DNA repair protein SWI5 homolog (Swi5) in Mus musculus

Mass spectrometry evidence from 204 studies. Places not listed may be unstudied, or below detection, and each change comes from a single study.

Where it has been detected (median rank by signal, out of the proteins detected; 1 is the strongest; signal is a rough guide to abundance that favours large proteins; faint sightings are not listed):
- morula — rank 780 of 3300 (1 study)
- spermatogonia — rank 1300 of 7300 (1 study)
- pancreatic epithelial cells — rank 1200 of 5400 (1 study)
- full-grown oocytes — rank 970 of 3200 (2 studies, 890 to 1000)
- NIH-3T3 cells — rank 1200 of 4400 (6 studies, 850 to 2600)
- neocortex — rank 1300 of 5100 (1 study)
- oocytes — rank 1000 of 2800 (4 studies, 760 to 1300)
- pluripotent stem cells — rank 1600 of 7000 (1 study)
- spinal cord stem cell cultures — rank 1700 of 7700 (1 study)
- retinal progenitor cells — rank 1400 of 4700 (1 study)
- embryonic cerebral cortex — rank 1600 of 6200 (2 studies, 1400 to 1800)
- neuroblastoma tumor — rank 1900 of 8200 (2 studies, 1700 to 2000)
- pancreatic cancer cells — rank 1700 of 7100 (1 study)
- lung adenocarcinoma cells — rank 1500 of 5500 (1 study)
- embryonic stem cells — rank 1500 of 5000 (23 studies, middle half 1300 to 2000)
- Hoxb8 progenitor cells — rank 1500 of 4800 (1 study)
- neural stem cells — rank 1700 of 6000 (2 studies, 1300 to 2000)
- Hepa 1-6 cells — rank 2000 of 7800 (1 study)
- astrocytes — rank 1900 of 6200 (1 study)
- 1-cell embryo — rank 1200 of 2500 (1 study)
- small cell lung cancer cells — rank 1800 of 5700 (1 study)
- B16-F10 cells — rank 2100 of 7400 (1 study)
- primary myoblasts — rank 1900 of 6000 (1 study)
- hepatoma cells — rank 2500 of 8600 (1 study)
- T cells — rank 2300 of 7400 (1 study)
- testis — rank 2500 of 8400 (3 studies, 1800 to 3200)
- blastocyst — rank 1800 of 4200 (1 study)
- dentate gyrus — rank 2000 of 4700 (1 study)
- muscle stem cells — rank 2200 of 5900 (2 studies, 1800 to 2500)
- blood progenitor cells — rank 2600 of 8300 (1 study)
- ML-1 cells — rank 2400 of 7000 (1 study)
- embryonic fibroblasts — rank 2300 of 6400 (13 studies, middle half 1800 to 2900)
- cortex — rank 2400 of 6700 (1 study)
- ovary — rank 2500 of 6900 (2 studies, 1600 to 3400)
- dentate gyrus granule cell layer — rank 1800 of 3700 (1 study)
- cortical neurons — rank 2500 of 6900 (3 studies, 1900 to 4800)
- renal proximal tubule cells — rank 1400 of 2000 (1 study)
- epididymal white adipose tissue — rank 2200 of 5500 (2 studies)
- pre-B cells — rank 1600 of 3000 (2 studies, 1200 to 2100)
- CD4+ T cells — rank 2400 of 6600 (4 studies, 1800 to 4200)
- skeletal muscle — rank 2600 of 7500 (2 studies, 2000 to 3300)
- Th2 cells — rank 2600 of 7200 (1 study)
- somites — rank 2700 of 7500 (1 study)
- tail tendon — rank 1500 of 2300 (1 study)
- preCFU-E bone marrow progenitors — rank 2100 of 4400 (1 study)
- neural progenitor cells — rank 2200 of 4600 (2 studies, 1300 to 3100)
- MII oocytes — rank 2000 of 3800 (2 studies, 1000 to 3100)
- kidney medullary cells — rank 2200 of 4200 (1 study)
- Hoxb8-derived macrophages — rank 2400 of 5100 (2 studies, 2100 to 2700)
- spermatocytes — rank 2800 of 7000 (1 study)
- head — rank 2600 of 5800 (1 study)
- bone marrow inflammatory monocytes — rank 2800 of 6700 (1 study)
- MutuDC cells — rank 2700 of 6400 (1 study)
- gastruloids — rank 2400 of 5000 (1 study)
- anterior presomitic mesoderm — rank 3000 of 7500 (1 study)
- MIN6 cells — rank 2600 of 5600 (2 studies, 1300 to 3900)
- forearm bone — rank 2800 of 6400 (1 study)
- mini-oocytes — rank 2700 of 6000 (1 study)
- immortalized bone marrow-derived macrophages — rank 2200 of 3900 (2 studies, 2000 to 2400)
- CD8+ T cells — rank 2900 of 6900 (4 studies, 1200 to 3500)
- femur — rank 2800 of 6200 (1 study)
- Ba/F3 cells — rank 2600 of 5300 (2 studies, 2300 to 2900)
- mammary tumor cells — rank 1900 of 2700 (1 study)
- colon epithelial cells — rank 2500 of 4700 (1 study)
- lens — rank 2100 of 3200 (1 study)
- Pfa1 cells — rank 2400 of 4100 (1 study)
- peritoneal macrophages — rank 3100 of 6800 (1 study)
- spleen — rank 3500 of 8400 (4 studies, 2700 to 4000)
- lung — rank 3500 of 8400 (3 studies, 2800 to 6300)
- hippocampus — rank 3200 of 6700 (4 studies, 2400 to 3600)
- glomerulus — rank 3100 of 6300 (1 study)
- E0771 cells — rank 3000 of 6000 (1 study)
- spleen T cells — rank 2200 of 3300 (1 study)
- pelvis — rank 3100 of 6100 (1 study)
- embryo head — rank 3400 of 7400 (1 study)
- cytotoxic T cells — rank 3200 of 6600 (3 studies, 2700 to 4700)
- embryo — rank 3000 of 5700 (1 study)
- cardiac outflow tract — rank 3100 of 6200 (1 study)
- hippocampal CA pyramidal cell layer — rank 2400 of 3800 (1 study)
- AML12 cells — rank 2500 of 4100 (3 studies, 2300 to 3000)
- posterior presomitic mesoderm — rank 3500 of 7400 (1 study)
- intestine — rank 3600 of 7800 (2 studies, 1700 to 5500)
- fibroblasts — rank 3700 of 7900 (1 study)
- pancreatic islets — rank 3200 of 5900 (3 studies, 2700 to 3900)
- bone marrow-derived macrophages — rank 3300 of 6300 (3 studies, 3100 to 4000)
- cerebellum — rank 3400 of 6500 (2 studies, 2500 to 4200)
- kidney — rank 3600 of 7100 (4 studies, 2000 to 4300)
- cerebral cortex — rank 3600 of 7100 (4 studies, 2300 to 4500)
- quadriceps muscle — rank 2800 of 4000 (1 study)
- preMegE bone marrow progenitors — rank 2800 of 4200 (1 study)
- microglia — rank 3400 of 6000 (5 studies, 1100 to 4700)
- prefrontal cortex — rank 3600 of 6200 (1 study)
- retina — rank 3100 of 4500 (3 studies, 2800 to 4000)
- gonadal white adipocytes — rank 4000 of 7600 (1 study)
- mast cells — rank 3700 of 6600 (1 study)
- liver — rank 3700 of 6400 (11 studies, middle half 3300 to 4400)
- aorta — rank 3200 of 4800 (1 study)
- activated B cells — rank 4200 of 7800 (2 studies, 3900 to 4400)
- brain — rank 4200 of 7800 (5 studies, 2200 to 6200)
- iKras PDAC cells — rank 3400 of 5100 (1 study)
- thymus — rank 4300 of 7900 (2 studies, 4100 to 4400)
- round spermatids — rank 4000 of 7000 (1 study)
- BMA3.1A7 cells — rank 3600 of 5500 (1 study)
- AML cells — rank 3700 of 5600 (1 study)
- colon — rank 4700 of 8800 (3 studies, 3100 to 4900)
- LLC cells — rank 3700 of 5500 (1 study)
- hypothalamus — rank 4200 of 6700 (4 studies, 3200 to 4800)
- BV-2 cells — rank 4100 of 6200 (3 studies, 1800 to 4800)
- CGR8 cells — rank 4200 of 6000 (1 study)
- thalamus — rank 5400 of 8800 (1 study)
- IMG microglial cells — rank 5300 of 8100 (1 study)
- glomeruli — rank 6300 of 9700 (1 study)

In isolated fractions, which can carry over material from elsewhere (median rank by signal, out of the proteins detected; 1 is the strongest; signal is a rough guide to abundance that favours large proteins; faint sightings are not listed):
- embryonic stem cells, chromatin — rank 1900 of 7900 (1 study)

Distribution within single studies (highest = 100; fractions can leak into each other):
- fractions of neural stem cells: cytosol 100, whole 54, nucleus 16

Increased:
- CD19+ B cells sorted from lymph nodes of adult C57BL/6 mice | LPS and IL-4 (24 h) vs naive | 6.5x (n=3)
- mouse C3H10T1/2 cells | Acly shRNA knockdown vs control | 2x (n=3)
- mouse embryonic stem cells (E14TG2a) differentiated towards epiblast-like cells | 24 h of epiblast-like cell induction vs untreated | 1.6x (n=4)
- epiblast-like cells differentiated for 48 h from mouse J1 embryonic stem cells vs naive mouse J1 embryonic stem cells cultured in 2i/LIF | epiblast-like cells (48 h differentiation) vs naive embryonic stem cells, both wild type | 1.5x (n=3)
- mouse embryonic stem cell-derived gastruloids | 48 h vs 0 h | 1.9x (n=3)
- kidney of male mice | ischemia-reperfusion injury vs sham, both on control diet | 1.9x (n=3)
- kidney of male mice | ischemia-reperfusion injury vs sham, both on methionine-deprived diet | 1.8x (n=3)
- CD11b-positive microglia isolated from cerebrum of mice | APP NL-G-F knock-in vs wild type, 12 months old | 2.1x (n=3)
- oocytes isolated from mouse ovaries | postnatal day 15 vs day 10 | 2.3x (n=6)

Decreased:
- single pre-implantation mouse embryos | mTOR inhibitor (5 days) vs normal E4.5 | 1.9x (n=4)
- brain of C57BL/6J mice | 4 weeks vs 1 week of age | 4.3x (n=9)
- cultured Kras-driven mouse cancer cells (PMXS vector control line) | 24 h starvation vs untreated | 1.3x (n=3)
- in vitro activated cytotoxic T lymphocytes from mouse, maintained in IL-2 | cycloheximide vs none, during 4.5 h anti-CD3 restimulation, wild type | 2.1x (n=4)
- mouse embryonic fibroblasts with wild-type eIF2α (S/S) | 200 nM halofuginone (5 h) vs untreated, in eIF2α S/S cells | 1.4x (n=2)
- mouse embryonic fibroblasts with non-phosphorylatable eIF2α (S51A, A/A) | 200 nM halofuginone (5 h) vs untreated, in eIF2α A/A cells | 1.5x (n=2)
- mouse embryonic fibroblasts | 1.5 mM IMT (48 h) vs untreated control | 1.5x (n=4)
- mouse E14Tg2a embryonic stem cells | serum/LIF steady state vs 2iL ground state | 1.6x (n=3)
- mouse EPP2 pancreatic cancer cells with doxycycline-induced Cas9 | Ctu1 knockout vs control, both with 50 nM rapamycin | 1.9x (n=5)
- mouse EPP2 pancreatic cancer cells with doxycycline-induced Cas9 | Elp3 knockout vs control, both with 50 nM rapamycin | 2.1x (n=5)
- kidney of C57BL/6J mice | 4 weeks vs 1 week of age | 1.8x (n=10)
- oocyte-like cells (mini-oocytes) induced in culture from mouse embryonic stem cells vs fully grown oocytes collected from ovaries of mice | 4F mini-oocytes (day 21) vs in vivo fully grown oocytes | 5.4x (n=3)
- oocyte-like cells (mini-oocytes) induced in culture from mouse embryonic stem cells vs fully grown oocytes collected from ovaries of mice | 8F mini-oocytes (day 21) vs in vivo fully grown oocytes | 4.1x (n=3)
- mouse NIH-3T3 fibroblasts | valinomycin with oleic acid vs valinomycin alone | 4.5x (n=3)
- mouse NIH/3T3 fibroblasts | cycloheximide vs control | 1.9x (n=4)
- sorted male germ cells from mouse testis | early diplotene vs late pachytene spermatocytes | 1.8x (n=3)
- splenic B cells from adult C57BL/6J mice | fluvastatin pre-treatment vs none, both LPS + IL-4 in normal medium | 13x (n=4)
- murine T cells | hypoxia vs normoxia, wild type | 1.8x (n=4)

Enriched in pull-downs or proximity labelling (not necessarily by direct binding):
- anti-HA pull-downs from mouse B3 pre-B cells | HA-IKZF1 wild-type pull-down vs control cells pull-down | quantified only in IKZF1 wild type (n=3)
- biotin-phenol proximity-labeled streptavidin pull-downs from AAV-infected primary mouse cortical neurons | APEX2-CDK3 proximity labeling vs control AAV | quantified only in APEX2-CDK3 (n=3)
- anti-FLAG pull-downs from crosslinked chromatin of mouse embryonic stem cells | wild-type Morc3-3xFLAG rescue pull-down vs untagged control pull-down | quantified only in Morc3 wt rescue (n=3)

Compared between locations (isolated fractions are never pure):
- Mus musculus nuclear extract | kidney vs liver, ZT4 | 2.8x higher (n=3)
- Mus musculus | Lgr5-high cells vs Lgr5-low cells | 1.7x higher (n=12)
- mouse neural stem cells | nucleus vs whole cell input | 3x lower (n=4)
- mouse neural stem cells | nucleus vs cytosol | 5.7x lower (n=4)
- Mus musculus | preCFU-E vs preMegE, both wild type | 1.9x higher (n=3)